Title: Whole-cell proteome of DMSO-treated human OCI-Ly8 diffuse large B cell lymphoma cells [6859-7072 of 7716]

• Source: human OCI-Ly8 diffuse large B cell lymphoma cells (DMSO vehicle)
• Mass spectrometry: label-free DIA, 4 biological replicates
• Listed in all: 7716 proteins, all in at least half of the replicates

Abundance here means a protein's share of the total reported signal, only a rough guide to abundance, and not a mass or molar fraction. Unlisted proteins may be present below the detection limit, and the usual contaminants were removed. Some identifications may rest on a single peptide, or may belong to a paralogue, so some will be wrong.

6859. HASPIN – Serine/threonine-protein kinase haspin; 1.3 ppm
6860. TNK2 – Activated CDC42 kinase 1; 1.3 ppm
6861. STK11 – Serine/threonine-protein kinase STK11; 1.3 ppm
6862. SERPINB6 – Serpin B6; 1.3 ppm, detected in 2 of 4
6863. ZDHHC6 – Palmitoyltransferase ZDHHC6; 1.3 ppm, detected in 3 of 4
6864. CINP – Cyclin-dependent kinase 2-interacting protein; 1.3 ppm
6865. SINHCAF – SIN3-HDAC complex-associated factor; 1.3 ppm, detected in 3 of 4
6866. PAFAH2 – Platelet-activating factor acetylhydrolase 2, cytoplasmic; 1.3 ppm, detected in 2 of 4
6867. SP1 – Transcription factor Sp1; 1.3 ppm
6868. C19orf25 – UPF0449 protein C19orf25; 1.3 ppm, detected in 2 of 4
6869. LHPP – Phospholysine phosphohistidine inorganic pyrophosphate phosphatase; 1.3 ppm, detected in 3 of 4
6870. LDB3 – LIM domain-binding protein 3; 1.3 ppm
6871. PWWP2A – PWWP domain-containing protein 2A; 1.3 ppm
6872. ZNF646 – Zinc finger protein 646; 1.3 ppm
6873. RAP2C – Ras-related protein Rap-2c; 1.3 ppm
6874. PIGW – Glucosaminyl-phosphatidylinositol-acyltransferase PIGW; 1.3 ppm
6875. ZHX3 – Zinc fingers and homeoboxes protein 3; 1.3 ppm
6876. TAB2 – TGF-beta-activated kinase 1 and MAP3K7-binding protein 2; 1.3 ppm
6877. ALG3 – Dol-P-Man:Man(5)GlcNAc(2)-PP-Dol alpha-1,3-mannosyltransferase; 1.3 ppm
6878. DGKQ – Diacylglycerol kinase theta; 1.3 ppm
6879. AP5B1 – AP-5 complex subunit beta-1; 1.3 ppm
6880. GANC – Neutral alpha-glucosidase C; 1.3 ppm
6881. FNBP1L – Formin-binding protein 1-like; 1.3 ppm
6882. MFSD6 – Major facilitator superfamily domain-containing protein 6; 1.3 ppm
6883. SLC25A16 – Solute carrier family 25 member 16; 1.3 ppm
6884. CDR2 – Cerebellar degeneration-related protein 2; 1.3 ppm
6885. COMMD8 – COMM domain-containing protein 8; 1.2 ppm
6886. UBXN2B – UBX domain-containing protein 2B; 1.2 ppm
6887. MSL3 – MSL complex subunit 3; 1.2 ppm
6888. PPP1R13L – RelA-associated inhibitor; 1.2 ppm
6889. WFS1 – Wolframin; 1.2 ppm
6890. GPBP1L1 – Vasculin-like protein 1; 1.2 ppm
6891. PCGF1 – Polycomb group RING finger protein 1; 1.2 ppm
6892. CPM – Carboxypeptidase M; 1.2 ppm
6893. RRAS – Ras-related protein R-Ras; 1.2 ppm, detected in 3 of 4
6894. KDM6A – Lysine-specific demethylase 6A; 1.2 ppm
6895. C2CD3 – C2 domain-containing protein 3; 1.2 ppm
6896. LYRM1 – LYR motif-containing protein 1; 1.2 ppm
6897. SESN1 – Sestrin-1; 1.2 ppm, detected in 2 of 4
6898. CSNK1G1 – Casein kinase I isoform gamma-1; 1.2 ppm
6899. CEP290 – Centrosomal protein of 290 kDa; 1.2 ppm
6900. SNRNP35 – U11/U12 small nuclear ribonucleoprotein 35 kDa protein; 1.2 ppm
6901. LRRC32 – Transforming growth factor beta activator LRRC32; 1.2 ppm
6902. ABL2 – Tyrosine-protein kinase ABL2; 1.2 ppm
6903. RIMS3 – Regulating synaptic membrane exocytosis protein 3; 1.2 ppm
6904. CHST14 – Carbohydrate sulfotransferase 14; 1.2 ppm
6905. MFSD14B – Hippocampus abundant transcript-like protein 1; 1.2 ppm
6906. B4GALT4 – Beta-1,4-galactosyltransferase 4; 1.2 ppm, detected in 3 of 4
6907. HLA-DOA – HLA class II histocompatibility antigen, DO alpha chain; 1.2 ppm
6908. B3GALT6 – Beta-1,3-galactosyltransferase 6; 1.2 ppm
6909. EXD2 – Exonuclease 3'-5' domain-containing protein 2; 1.2 ppm
6910. NAGLU – Alpha-N-acetylglucosaminidase; 1.2 ppm
6911. ELP5 – Elongator complex protein 5; 1.2 ppm
6912. NAV1 – Neuron navigator 1; 1.2 ppm, detected in 3 of 4
6913. ZKSCAN1 – Zinc finger protein with KRAB and SCAN domains 1; 1.2 ppm
6914. SHFL – Shiftless antiviral inhibitor of ribosomal frameshifting protein; 1.2 ppm
6915. DBF4 – Protein DBF4 homolog A; 1.2 ppm
6916. MARCHF6 – E3 ubiquitin-protein ligase MARCHF6; 1.2 ppm, detected in 3 of 4
6917. SLC25A44 – Solute carrier family 25 member 44; 1.2 ppm
6918. PANK3 – Pantothenate kinase 3; 1.2 ppm
6919. KDM4C – Lysine-specific demethylase 4C; 1.2 ppm
6920. YIPF1 – Protein YIPF1; 1.2 ppm
6921. ADIPOR1 – Adiponectin receptor protein 1; 1.2 ppm
6922. SLC25A23 – Mitochondrial adenyl nucleotide antiporter SLC25A23; 1.2 ppm
6923. EPC2 – Enhancer of polycomb homolog 2; 1.2 ppm
6924. BCL6 – B-cell lymphoma 6 protein; 1.2 ppm
6925. FGGY – FGGY carbohydrate kinase domain-containing protein; 1.2 ppm
6926. LAX1 – Lymphocyte transmembrane adapter 1; 1.2 ppm
6927. TRAM2 – Translocating chain-associated membrane protein 2; 1.2 ppm, detected in 2 of 4
6928. PRKD3 – Serine/threonine-protein kinase D3; 1.2 ppm
6929. ATAT1 – Alpha-tubulin N-acetyltransferase 1; 1.2 ppm
6930. SNTG1 – Gamma-1-syntrophin; 1.2 ppm
6931. STYX – Serine/threonine/tyrosine-interacting protein; 1.2 ppm
6932. CCNYL1 – Cyclin-Y-like protein 1; 1.2 ppm
6933. MED7 – Mediator of RNA polymerase II transcription subunit 7; 1.2 ppm
6934. LPCAT4 – Lysophospholipid acyltransferase LPCAT4; 1.2 ppm
6935. TMEM181 – Transmembrane protein 181; 1.2 ppm
6936. TTC21B – Tetratricopeptide repeat protein 21B; 1.2 ppm
6937. BTG2 – Protein BTG2; 1.2 ppm, detected in 3 of 4
6938. BICD1 – Protein bicaudal D homolog 1; 1.2 ppm
6939. ARL13B – ADP-ribosylation factor-like protein 13B; 1.2 ppm
6940. TROAP – Tastin; 1.2 ppm
6941. CCDC82 – Coiled-coil domain-containing protein 82; 1.2 ppm
6942. SS18 – Protein SSXT; 1.1 ppm
6943. RANBP6 – Ran-binding protein 6; 1.1 ppm, detected in 3 of 4
6944. PFN2 – Profilin-2; 1.1 ppm
6945. SMYD4 – Protein-lysine N-methyltransferase SMYD4; 1.1 ppm, detected in 3 of 4
6946. SGMS1 – Phosphatidylcholine:ceramide cholinephosphotransferase 1; 1.1 ppm
6947. CHD9 – Chromodomain-helicase-DNA-binding protein 9; 1.1 ppm
6948. AP4B1 – AP-4 complex subunit beta-1; 1.1 ppm
6949. DHDDS – Dehydrodolichyl diphosphate synthase complex subunit DHDDS; 1.1 ppm
6950. ADCY3 – Adenylate cyclase type 3; 1.1 ppm
6951. KBTBD7 – Kelch repeat and BTB domain-containing protein 7; 1.1 ppm, detected in 3 of 4
6952. ASRGL1 – Isoaspartyl peptidase/L-asparaginase; 1.1 ppm
6953. IFT172 – Intraflagellar transport protein 172 homolog; 1.1 ppm
6954. ZBTB2 – Zinc finger and BTB domain-containing protein 2; 1.1 ppm
6955. IFT122 – Intraflagellar transport protein 122 homolog; 1.1 ppm
6956. R3HCC1L – Coiled-coil domain-containing protein R3HCC1L; 1.1 ppm
6957. C1orf50 – Uncharacterized protein C1orf50; 1.1 ppm
6958. TBC1D20 – TBC1 domain family member 20; 1.1 ppm
6959. TMC6 – Transmembrane channel-like protein 6; 1.1 ppm, detected in 3 of 4
6960. MYBL2 – Myb-related protein B; 1.1 ppm
6961. CASP10 – Caspase-10; 1.1 ppm
6962. C2CD2 – C2 domain-containing protein 2; 1.1 ppm
6963. MBTD1 – MBT domain-containing protein 1; 1.1 ppm
6964. WDR45 – WD repeat domain phosphoinositide-interacting protein 4; 1.1 ppm
6965. YJU2B – Probable splicing factor YJU2B; 1.1 ppm
6966. C19orf12 – Protein C19orf12; 1.1 ppm
6967. HROB – Homologous recombination OB-fold protein; 1.1 ppm
6968. MPND – MPN domain-containing protein; 1.1 ppm, detected in 2 of 4
6969. TMEM167B – Protein kish-B; 1.1 ppm
6970. ZNF280D – Zinc finger protein 280D; 1.1 ppm, detected in 3 of 4
6971. PPDPF – Pancreatic progenitor cell differentiation and proliferation factor; 1.1 ppm
6972. AGA – N(4)-(beta-N-acetylglucosaminyl)-L-asparaginase; 1.1 ppm
6973. ZNF48 – Zinc finger protein 48; 1.1 ppm, detected in 3 of 4
6974. IER3IP1 – Immediate early response 3-interacting protein 1; 1.1 ppm, detected in 2 of 4
6975. SNX20 – Sorting nexin-20; 1.1 ppm
6976. ARV1 – Protein ARV1; 1.1 ppm, detected in 2 of 4
6977. LRP5 – Low-density lipoprotein receptor-related protein 5; 1.1 ppm
6978. TP53I3 – Quinone oxidoreductase PIG3; 1.1 ppm
6979. ST3GAL5 – Lactosylceramide alpha-2,3-sialyltransferase; 1.1 ppm
6980. NCBP2AS2 – Protein NCBP2AS2; 1.1 ppm
6981. RECK – Reversion-inducing cysteine-rich protein with Kazal motifs; 1.1 ppm
6982. MBLAC1 – Metallo-beta-lactamase domain-containing protein 1; 1.1 ppm
6983. NEK4 – Serine/threonine-protein kinase Nek4; 1.1 ppm
6984. ZNF835 – Zinc finger protein 835; 1.1 ppm, detected in 3 of 4
6985. GALT – Galactose-1-phosphate uridylyltransferase; 1.1 ppm
6986. TOM1L2 – TOM1-like protein 2; 1.1 ppm
6987. HYCC2 – Hyccin 2; 1.1 ppm
6988. TXLNB – Beta-taxilin; 1.1 ppm, detected in 3 of 4
6989. TIMM8A – Mitochondrial import inner membrane translocase subunit Tim8 A; 1.1 ppm
6990. CEP120 – Centrosomal protein of 120 kDa; 1.1 ppm
6991. ADAT1 – tRNA-specific adenosine deaminase 1; 1 ppm
6992. USP37 – Ubiquitin carboxyl-terminal hydrolase 37; 1 ppm
6993. SLC29A2 – Equilibrative nucleoside transporter 2; 1 ppm, detected in 3 of 4
6994. DCAF5 – DDB1- and CUL4-associated factor 5; 1 ppm
6995. PRR14 – Proline-rich protein 14; 1 ppm
6996. AIM2 – Interferon-inducible protein AIM2; 1 ppm, detected in 3 of 4
6997. RAB12 – Ras-related protein Rab-12; 1 ppm
6998. MARCHF3 – E3 ubiquitin-protein ligase MARCHF3; 1 ppm, detected in 3 of 4
6999. CPEB4 – Cytoplasmic polyadenylation element-binding protein 4; 1 ppm, detected in 3 of 4
7000. SPRING1 – SREBP regulating gene protein; 1 ppm
7001. LRRC41 – Leucine-rich repeat-containing protein 41; 1 ppm
7002. PHYHD1 – Phytanoyl-CoA dioxygenase domain-containing protein 1; 1 ppm
7003. SLC25A28 – Mitoferrin-2; 1 ppm
7004. YBX2 – Y-box-binding protein 2; 1 ppm, detected in 3 of 4
7005. AAK1 – AP2-associated protein kinase 1; 1 ppm, detected in 3 of 4
7006. PBX3 – Pre-B-cell leukemia transcription factor 3; 1 ppm
7007. BTBD1 – BTB/POZ domain-containing protein 1; 1 ppm
7008. AFF1 – AF4/FMR2 family member 1; 1 ppm
7009. GLCE – D-glucuronyl C5-epimerase; 1 ppm, detected in 2 of 4
7010. KDM8 – Bifunctional peptidase and arginyl-hydroxylase JMJD5; 1 ppm
7011. SUPT20H – Transcription factor SPT20 homolog; 1 ppm
7012. NUDT6 – Nucleoside diphosphate-linked moiety X motif 6; 1 ppm
7013. NSUN3 – tRNA (cytosine(34)-C(5))-methyltransferase, mitochondrial; 1 ppm, detected in 3 of 4
7014. TBC1D4 – TBC1 domain family member 4; 1 ppm, detected in 2 of 4
7015. ST6GALNAC4 – Alpha-N-acetyl-neuraminyl-2,3-beta-galactosyl-1,3-N-acetyl-galactosaminide alpha-2,6-sialyltransferase; 1 ppm
7016. ZBED5 – Zinc finger BED domain-containing protein 5; 0.99 ppm, detected in 3 of 4
7017. GNPTAB – N-acetylglucosamine-1-phosphotransferase subunits alpha/beta; 0.99 ppm
7018. TRMT2B – tRNA (uracil-5-)-methyltransferase homolog B; 0.99 ppm
7019. ORAI1 – Calcium release-activated calcium channel protein 1; 0.98 ppm, detected in 3 of 4
7020. TCTN3 – Tectonic-3; 0.98 ppm
7021. GCNT1 – Beta-1,3-galactosyl-O-glycosyl-glycoprotein beta-1,6-N-acetylglucosaminyltransferase; 0.98 ppm, detected in 3 of 4
7022. NEU3 – Sialidase-3; 0.98 ppm
7023. SESN3 – Sestrin-3; 0.98 ppm
7024. KLHDC3 – Kelch domain-containing protein 3; 0.98 ppm, detected in 3 of 4
7025. TTLL4 – Tubulin monoglutamylase TTLL4; 0.98 ppm
7026. TYW5 – tRNA wybutosine-synthesizing protein 5; 0.97 ppm
7027. HECA – Headcase protein homolog; 0.97 ppm
7028. ADAT3 – Probable inactive tRNA-specific adenosine deaminase-like protein 3; 0.97 ppm
7029. FGD6 – FYVE, RhoGEF and PH domain-containing protein 6; 0.97 ppm, detected in 2 of 4
7030. CTDSP1 – Carboxy-terminal domain RNA polymerase II polypeptide A small phosphatase 1; 0.97 ppm
7031. SENP2 – Sentrin-specific protease 2; 0.97 ppm, detected in 3 of 4
7032. VAV1 – Proto-oncogene vav; 0.96 ppm, detected in 3 of 4
7033. PCMTD1 – Protein-L-isoaspartate O-methyltransferase domain-containing protein 1; 0.96 ppm, detected in 3 of 4
7034. AHR – Aryl hydrocarbon receptor; 0.96 ppm, detected in 3 of 4
7035. FHIP1B – FHF complex subunit HOOK-interacting protein 1B; 0.96 ppm, detected in 2 of 4
7036. ATF2 – Cyclic AMP-dependent transcription factor ATF-2; 0.96 ppm
7037. MPHOSPH9 – M-phase phosphoprotein 9; 0.96 ppm, detected in 3 of 4
7038. GTDC1 – tRNA-queuosine alpha-mannosyltransferase; 0.96 ppm
7039. FKBPL – FK506-binding protein-like; 0.95 ppm
7040. CTNND1 – Catenin delta-1; 0.95 ppm
7041. TCAF2 – TRPM8 channel-associated factor 2; 0.95 ppm
7042. CMC4 – Cx9C motif-containing protein 4; 0.95 ppm
7043. PCGF5 – Polycomb group RING finger protein 5; 0.95 ppm
7044. APPBP2 – Amyloid protein-binding protein 2; 0.95 ppm, detected in 3 of 4
7045. ABHD13 – Protein ABHD13; 0.95 ppm
7046. RITA1 – RBPJ-interacting and tubulin-associated protein 1; 0.95 ppm
7047. PACS2 – Phosphofurin acidic cluster sorting protein 2; 0.94 ppm
7048. SGCE – Epsilon-sarcoglycan; 0.94 ppm
7049. GPN3 – GPN-loop GTPase 3; 0.93 ppm
7050. ALG12 – Dol-P-Man:Man(7)GlcNAc(2)-PP-Dol alpha-1,6-mannosyltransferase; 0.93 ppm
7051. ZC3H12A – Endoribonuclease ZC3H12A; 0.93 ppm
7052. PER1 – Period circadian protein homolog 1; 0.93 ppm
7053. SZT2 – KICSTOR complex protein SZT2; 0.93 ppm
7054. IFFO1 – Non-homologous end joining factor IFFO1; 0.93 ppm, detected in 3 of 4
7055. SFMBT2 – Scm-like with four MBT domains protein 2; 0.93 ppm
7056. MYH11 – Myosin-11; 0.93 ppm, detected in 2 of 4
7057. CHST4 – Carbohydrate sulfotransferase 4; 0.93 ppm, detected in 3 of 4
7058. WDR54 – WD repeat-containing protein 54; 0.93 ppm
7059. MRNIP – MRN complex-interacting protein; 0.93 ppm
7060. ZNF512B – Zinc finger protein 512B; 0.92 ppm
7061. PNKD – Probable thioesterase PNKD; 0.92 ppm
7062. ZSWIM8 – Zinc finger SWIM domain-containing protein 8; 0.92 ppm
7063. PVRIG – Transmembrane protein PVRIG; 0.92 ppm
7064. FBXO6 – F-box only protein 6; 0.92 ppm
7065. CERK – Ceramide kinase; 0.92 ppm
7066. MSANTD2 – Myb/SANT-like DNA-binding domain-containing protein 2; 0.91 ppm
7067. BCAS4 – Breast carcinoma-amplified sequence 4; 0.91 ppm
7068. FIZ1 – Flt3-interacting zinc finger protein 1; 0.91 ppm
7069. CENPT – Centromere protein T; 0.91 ppm
7070. RNF216 – E3 ubiquitin-protein ligase RNF216; 0.91 ppm, detected in 3 of 4
7071. FHIT – Bis(5'-adenosyl)-triphosphatase; 0.9 ppm
7072. TNFAIP8L1 – Tumor necrosis factor alpha-induced protein 8-like protein 1; 0.9 ppm